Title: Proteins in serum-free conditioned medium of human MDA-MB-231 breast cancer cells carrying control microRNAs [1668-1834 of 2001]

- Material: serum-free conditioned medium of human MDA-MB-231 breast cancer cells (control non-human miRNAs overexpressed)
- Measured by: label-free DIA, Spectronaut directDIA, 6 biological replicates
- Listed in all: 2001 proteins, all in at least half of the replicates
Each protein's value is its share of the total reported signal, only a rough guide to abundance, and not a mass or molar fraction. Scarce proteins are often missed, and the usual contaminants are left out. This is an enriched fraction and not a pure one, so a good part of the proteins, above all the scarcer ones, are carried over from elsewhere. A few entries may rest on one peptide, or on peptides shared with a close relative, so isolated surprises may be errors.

1668. STX3 – Syntaxin-3	15 ppm, annotated in: apical cell membrane and nucleus
1669. SRP9 – Signal recognition particle 9 kDa protein	15 ppm, annotated in: cytoplasm
1670. MKI67 – Proliferation marker protein Ki-67	15 ppm, annotated in: chromosome and nucleus
1671. LACTB2 – Endoribonuclease LACTB2	15 ppm, annotated in: mitochondrion
1672. GCLC – Glutamate--cysteine ligase catalytic subunit	15 ppm
1673. DNAJB11 – DnaJ homolog subfamily B member 11	15 ppm, annotated in: endoplasmic reticulum
1674. MRPL12 – Large ribosomal subunit protein bL12m	15 ppm, annotated in: mitochondrion
1675. EXOSC4 – Exosome complex component RRP41	15 ppm, annotated in: cytoplasm and nucleus
1676. FAHD1 – Oxaloacetate tautomerase FAHD1, mitochondrial	15 ppm, annotated in: mitochondrion and cytoplasm
1677. SGSM2 – Small G protein signaling modulator 2	15 ppm, annotated in: cytoplasm and melanosome
1678. TBL1XR1 – F-box-like/WD repeat-containing protein TBL1XR1	15 ppm, annotated in: nucleus
1679. GPS1 – COP9 signalosome complex subunit 1	14 ppm, annotated in: cytoplasm and nucleus
1680. HGF – Hepatocyte growth factor	14 ppm
1681. NOP2 – 28S rRNA (cytosine(4447)-C(5))-methyltransferase	14 ppm, annotated in: nucleus and nucleolus
1682. ENPP1 – Ectonucleotide pyrophosphatase/phosphodiesterase family member 1	14 ppm, annotated in: cell membrane and basolateral cell membrane
1683. SNRPGP15/SNRPG – Putative small nuclear ribonucleoprotein G-like protein 15	14 ppm, annotated in: nucleus
1684. PML – Protein PML	14 ppm, annotated in: nucleus and nucleoplasm
1685. RP2 – Protein XRP2	14 ppm, annotated in: cell membrane and cell projection
1686. RRM1 – Ribonucleoside-diphosphate reductase large subunit	14 ppm, annotated in: cytoplasm
1687. NT5C – 5'(3')-deoxyribonucleotidase, cytosolic type	14 ppm, annotated in: cytoplasm
1688. CZIB – CXXC motif containing zinc binding protein	14 ppm
1689. SLK – STE20-like serine/threonine-protein kinase	14 ppm, annotated in: cytoplasm
1690. TATDN1 – Deoxyribonuclease TATDN1	14 ppm, annotated in: nucleus
1691. SRSF9 – Serine/arginine-rich splicing factor 9	14 ppm, annotated in: nucleus
1692. RAP2A/RAP2B/RAP2C – Ras-related protein Rap-2a	14 ppm, annotated in: midbody and cell projection
1693. UBE2G1 – Ubiquitin-conjugating enzyme E2 G1	14 ppm
1694. XPO5 – Exportin-5	14 ppm, annotated in: nucleus and cytoplasm
1695. MPI – Mannose-6-phosphate isomerase	14 ppm
1696. WDR12 – Ribosome biogenesis protein WDR12	13 ppm, annotated in: nucleus and nucleolus
1697. CFAP20 – Cilia- and flagella-associated protein 20	13 ppm, annotated in: nucleus and cytoplasm
1698. HAT1 – Histone acetyltransferase type B catalytic subunit	13 ppm, annotated in: nucleus and mitochondrion
1699. GTF2F2 – General transcription factor IIF subunit 2	13 ppm, annotated in: nucleus
1700. SLC39A6 – Zinc transporter ZIP6	13 ppm, annotated in: cell membrane and cell projection
1701. EIF1AD – Probable RNA-binding protein EIF1AD	13 ppm, annotated in: nucleus
1702. BPHL – Serine hydrolase BPHL	13 ppm, annotated in: mitochondrion
1703. GALNS – N-acetylgalactosamine-6-sulfatase	13 ppm, annotated in: lysosome
1704. NOTCH2 – Neurogenic locus notch homolog protein 2	13 ppm, annotated in: cell membrane and nucleus
1705. CADM4 – Cell adhesion molecule 4	13 ppm, annotated in: membrane
1706. DYNLL1 – Dynein light chain 1, cytoplasmic	13 ppm, annotated in: cytoplasm and cytoskeleton
1707. ALDH7A1 – Alpha-aminoadipic semialdehyde dehydrogenase	13 ppm, annotated in: cytoplasm and cytosol
1708. NRAS – GTPase NRas	13 ppm, annotated in: cell membrane and Golgi
1709. GRWD1 – Glutamate-rich WD repeat-containing protein 1	13 ppm, annotated in: nucleus and nucleolus
1710. LSM4 – U6 snRNA-associated Sm-like protein LSm4	13 ppm, annotated in: nucleus
1711. PSMG1 – Proteasome assembly chaperone 1	12 ppm, annotated in: cytoplasm and endoplasmic reticulum
1712. RAC2 – Ras-related C3 botulinum toxin substrate 2	12 ppm, annotated in: cytoplasm
1713. NUDT9 – ADP-ribose pyrophosphatase, mitochondrial	12 ppm, annotated in: mitochondrion
1714. UBR4 – E3 ubiquitin-protein ligase UBR4	12 ppm, annotated in: cytoplasm and cytoskeleton
1715. CUL1 – Cullin-1	12 ppm
1716. TAGLN – Transgelin	12 ppm, annotated in: cytoplasm
1717. PAPSS2 – Bifunctional 3'-phosphoadenosine 5'-phosphosulfate synthase 2	12 ppm
1718. DDX3X – ATP-dependent RNA helicase DDX3X	12 ppm
1719. GPX4 – Phospholipid hydroperoxide glutathione peroxidase GPX4	11 ppm, annotated in: mitochondrion and cytoplasm
1720. SARNP – SAP domain-containing ribonucleoprotein	11 ppm, annotated in: nucleus
1721. UBA6 – Ubiquitin-like modifier-activating enzyme 6	11 ppm
1722. UBE2R2 – Ubiquitin-conjugating enzyme E2 R2	11 ppm
1723. ACHE – Acetylcholinesterase	11 ppm, annotated in: synapse and secreted
1724. CIAO2A – Cytosolic iron-sulfur assembly component 2A	11 ppm, annotated in: cytoplasm
1725. HLA-C – HLA class I histocompatibility antigen, C alpha chain	11 ppm, annotated in: cell membrane and endoplasmic reticulum
1726. PSMD4 – 26S proteasome non-ATPase regulatory subunit 4	11 ppm
1727. HDLBP – Vigilin	11 ppm, annotated in: cytoplasm and nucleus
1728. LCN2 – Neutrophil gelatinase-associated lipocalin	11 ppm, annotated in: secreted and cytoplasmic granule lumen
1729. CDH11 – Cadherin-11	11 ppm, annotated in: cell membrane
1730. CFH – Complement factor H	11 ppm, annotated in: secreted
1731. CAVIN3 – Caveolae-associated protein 3	11 ppm, annotated in: cytoplasm and membrane
1732. NEDD4L – E3 ubiquitin-protein ligase NEDD4-like	11 ppm, annotated in: cytoplasm and Golgi
1733. TNFRSF1A – Tumor necrosis factor receptor superfamily member 1A	11 ppm, annotated in: cell membrane and Golgi
1734. TAOK3 – Serine/threonine-protein kinase TAO3	11 ppm, annotated in: cytoplasm and cell membrane
1735. GALNT1 – Polypeptide N-acetylgalactosaminyltransferase 1	11 ppm, annotated in: Golgi and secreted
1736. NUCB2 – Nucleobindin-2	11 ppm, annotated in: Golgi and membrane
1737. TJP1 – Tight junction protein 1	11 ppm, annotated in: cell membrane and cell junction
1738. ATP2B1 – Plasma membrane calcium-transporting ATPase 1	11 ppm, annotated in: cell membrane and basolateral cell membrane
1739. PCOLCE2 – Procollagen C-endopeptidase enhancer 2	11 ppm, annotated in: secreted
1740. RPL18A – Large ribosomal subunit protein eL20	10 ppm, annotated in: cytoplasm
1741. KLC2 – Kinesin light chain 2	10 ppm, annotated in: cytoplasm and cytoskeleton
1742. HPD – 4-hydroxyphenylpyruvate dioxygenase	10 ppm, annotated in: cytoplasm and endoplasmic reticulum
1743. ATP5F1B – ATP synthase F(1) complex subunit beta, mitochondrial	10 ppm, annotated in: mitochondrion
1744. TRIM28 – Transcription intermediary factor 1-beta	10 ppm, annotated in: nucleus
1745. PUDP – Pseudouridine-5'-phosphatase	10 ppm
1746. CNP – 2',3'-cyclic-nucleotide 3'-phosphodiesterase	10 ppm, annotated in: membrane and melanosome
1747. ACSL4 – Long-chain-fatty-acid--CoA ligase 4	10 ppm, annotated in: mitochondrion and peroxisome
1748. SCGB1D2 – Secretoglobin family 1D member 2	10 ppm, annotated in: secreted
1749. EIF2B4 – Translation initiation factor eIF2B subunit delta	10 ppm, annotated in: cytoplasm and cytosol
1750. AREG – Amphiregulin	10 ppm, annotated in: membrane
1751. EPB41L2 – Band 4.1-like protein 2	10 ppm, annotated in: cytoplasm and cytoskeleton
1752. PPM1G – Protein phosphatase 1G	10 ppm, annotated in: cytoplasm and membrane
1753. OPA1 – Dynamin-like GTPase OPA1, mitochondrial	10 ppm, annotated in: mitochondrion
1754. ATP1B3 – Sodium/potassium-transporting ATPase subunit beta-3	9.9 ppm, annotated in: apical cell membrane and basolateral cell membrane
1755. MGAT4B – Alpha-1,3-mannosyl-glycoprotein 4-beta-N-acetylglucosaminyltransferase B	9.9 ppm, annotated in: Golgi
1756. IGBP1 – Immunoglobulin-binding protein 1	9.9 ppm, annotated in: cytoplasm
1757. ARHGAP17 – Rho GTPase-activating protein 17	9.8 ppm, annotated in: membrane and cytoplasm
1758. ADI1 – Acireductone dioxygenase	9.6 ppm, annotated in: cytoplasm and nucleus
1759. NUDT19 – Acyl-coenzyme A diphosphatase NUDT19	9.6 ppm, annotated in: peroxisome
1760. OMD – Osteomodulin	9.5 ppm, annotated in: secreted and extracellular space
1761. EIF2B1 – Translation initiation factor eIF2B subunit alpha	9.4 ppm, annotated in: cytoplasm and cytosol
1762. CPSF6 – Cleavage and polyadenylation specificity factor subunit 6	9.4 ppm, annotated in: nucleus and nucleoplasm
1763. SNRPB2 – U2 small nuclear ribonucleoprotein B''	9.4 ppm, annotated in: nucleus
1764. TUBB1 – Tubulin beta-1 chain	9.1 ppm, annotated in: cytoplasm and cytoskeleton
1765. GOSR2 – Golgi SNAP receptor complex member 2	9 ppm
1766. VPS4B/VPS4A – Vacuolar protein sorting-associated protein 4B	8.9 ppm, annotated in: late endosome membrane
1767. COPE – Coatomer subunit epsilon	8.8 ppm, annotated in: cytoplasm and Golgi
1768. MMP19 – Matrix metalloproteinase-19	8.8 ppm, annotated in: secreted and extracellular space
1769. CSNK2A1/CSNK2A3 – Casein kinase II subunit alpha	8.8 ppm, annotated in: nucleus
1770. P4HA1 – Prolyl 4-hydroxylase subunit alpha-1	8.8 ppm, annotated in: endoplasmic reticulum
1771. PURB – Transcriptional regulator protein Pur-beta	8.7 ppm, annotated in: nucleus
1772. HDHD2 – Haloacid dehalogenase-like hydrolase domain-containing protein 2	8.7 ppm
1773. NECTIN1 – Nectin-1	8.6 ppm, annotated in: cell membrane and cell junction
1774. FAF2 – FAS-associated factor 2	8.5 ppm, annotated in: cytoplasm and lipid droplet
1775. HABP2 – Factor VII-activating protease	8.5 ppm, annotated in: secreted
1776. GLUD1/GLUD2 – Glutamate dehydrogenase 1, mitochondrial	8.4 ppm, annotated in: mitochondrion and endoplasmic reticulum
1777. SAA1 – Serum amyloid A-1 protein	8.3 ppm, annotated in: secreted
1778. FSTL3 – Follistatin-related protein 3	8.2 ppm, annotated in: secreted and nucleus
1779. VNN1 – Pantetheinase	8.2 ppm, annotated in: cell membrane
1780. ENOPH1 – Enolase-phosphatase E1	8.1 ppm, annotated in: cytoplasm and nucleus
1781. CUL5 – Cullin-5	8 ppm, annotated in: nucleus
1782. LONP1 – Lon protease homolog, mitochondrial	8 ppm, annotated in: mitochondrion
1783. ERC2/ERC1 – ERC protein 2	8 ppm, annotated in: cytoplasm and synapse
1784. PDCD6 – Programmed cell death protein 6	7.8 ppm, annotated in: endoplasmic reticulum and cytoplasmic vesicle
1785. LRRFIP2 – Leucine-rich repeat flightless-interacting protein 2	7.6 ppm
1786. PFDN5 – Prefoldin subunit 5	7.6 ppm, annotated in: nucleus and cytoplasm
1787. NCOA5 – Nuclear receptor coactivator 5	7.5 ppm, annotated in: nucleus
1788. CD59 – CD59 glycoprotein	7.5 ppm, annotated in: cell membrane and secreted
1789. NOP58 – Nucleolar protein 58	7.4 ppm, annotated in: nucleus and nucleolus
1790. NDC80 – Kinetochore protein NDC80 homolog	7.4 ppm, annotated in: nucleus and chromosome
1791. CAP2 – Adenylyl cyclase-associated protein 2	7.4 ppm, annotated in: cell membrane
1792. PSPC1 – Paraspeckle component 1	7.4 ppm, annotated in: nucleus and nucleolus
1793. BST2 – Bone marrow stromal antigen 2	7.4 ppm, annotated in: Golgi and cell membrane
1794. TCN2 – Transcobalamin-2	7.4 ppm, annotated in: secreted
1795. GLUL – Glutamine synthetase	7.4 ppm, annotated in: cytoplasm and cytosol
1796. SNRPE – Small nuclear ribonucleoprotein E	7.3 ppm, annotated in: cytoplasm and cytosol
1797. NUP214 – Nuclear pore complex protein Nup214	7.3 ppm, annotated in: nucleus and nuclear pore complex
1798. PGLYRP2 – N-acetylmuramoyl-L-alanine amidase	7.3 ppm, annotated in: secreted and membrane
1799. APPL1 – DCC-interacting protein 13-alpha	7.3 ppm, annotated in: early endosome membrane and nucleus
1800. RPL24 – Large ribosomal subunit protein eL24	7.2 ppm, annotated in: cytoplasm
1801. RAB1A – Ras-related protein Rab-1A	7.2 ppm, annotated in: Golgi and endoplasmic reticulum
1802. RPS17 – Small ribosomal subunit protein eS17	7 ppm, annotated in: cytoplasm and nucleus
1803. MARS1 – Methionine--tRNA ligase, cytoplasmic	6.9 ppm, annotated in: cytoplasm and cytosol
1804. NLE1 – Notchless protein homolog 1	6.9 ppm, annotated in: nucleus and nucleolus
1805. STX4 – Syntaxin-4	6.9 ppm, annotated in: cell membrane and cell projection
1806. TPRKB – EKC/KEOPS complex subunit TPRKB	6.8 ppm, annotated in: cytoplasm and cytosol
1807. ABR – Active breakpoint cluster region-related protein	6.8 ppm, annotated in: cell projection and dendritic spine
1808. SMC3 – Structural maintenance of chromosomes protein 3	6.7 ppm, annotated in: nucleus and chromosome
1809. METAP2 – Methionine aminopeptidase 2	6.6 ppm, annotated in: cytoplasm
1810. ADGRE5 – Adhesion G protein-coupled receptor E5	6.6 ppm, annotated in: cell membrane and secreted
1811. NLGN4X/NLGN1/NLGN4Y/… – Neuroligin-4, X-linked	6.6 ppm, annotated in: cell membrane and postsynaptic density membrane
1812. ATP6V1G1 – V-type proton ATPase subunit G 1	6.5 ppm, annotated in: apical cell membrane
1813. YTHDF2 – YTH domain-containing family protein 2	6.5 ppm, annotated in: cytoplasm and cytosol
1814. AIFM1 – Apoptosis-inducing factor 1, mitochondrial	6.4 ppm, annotated in: mitochondrion and cytoplasm
1815. ARRDC1 – Arrestin domain-containing protein 1	6.3 ppm, annotated in: cell membrane
1816. ANTXR1 – Anthrax toxin receptor 1	6.2 ppm, annotated in: cell membrane and cell projection
1817. LRPPRC – Leucine-rich PPR motif-containing protein, mitochondrial	6.1 ppm, annotated in: mitochondrion and nucleus
1818. SMAP – Small acidic protein	6.1 ppm
1819. YES1 – Tyrosine-protein kinase Yes	6 ppm, annotated in: cell membrane and cytoplasm
1820. STK38 – Serine/threonine-protein kinase 38	5.9 ppm, annotated in: nucleus and cytoplasm
1821. VWF – von Willebrand factor	5.9 ppm, annotated in: secreted and extracellular space
1822. CAMK2G – Calcium/calmodulin-dependent protein kinase (CaM kinase) II gamma, isoform CRA_d	5.7 ppm
1823. FERMT2 – Fermitin family homolog 2	5.6 ppm, annotated in: cytoplasm and cell cortex
1824. PPP5C – Serine/threonine-protein phosphatase 5	5.5 ppm, annotated in: nucleus and cytoplasm
1825. FAP – Prolyl endopeptidase FAP	5.4 ppm, annotated in: cell surface and cell membrane
1826. HGS – Hepatocyte growth factor-regulated tyrosine kinase substrate	5.4 ppm, annotated in: cytoplasm and early endosome membrane
1827. CSDE1 – Cold shock domain-containing protein E1	5.3 ppm, annotated in: cytoplasm and stress granule
1828. MCM6 – DNA replication licensing factor MCM6	5.2 ppm, annotated in: nucleus and chromosome
1829. MGAT5 – Alpha-1,6-mannosylglycoprotein 6-beta-N-acetylglucosaminyltransferase A	5.2 ppm, annotated in: Golgi and secreted
1830. ATXN10 – Ataxin-10	5.1 ppm, annotated in: cytoplasm and perinuclear region
1831. ADAM9 – Disintegrin and metalloproteinase domain-containing protein 9	5.1 ppm, annotated in: cell membrane and secreted
1832. ASL – Argininosuccinate lyase	5 ppm
1833. CHORDC1 – Cysteine and histidine-rich domain-containing protein 1	4.9 ppm
1834. NCCRP1 – F-box only protein 50	4.8 ppm, annotated in: cytoplasm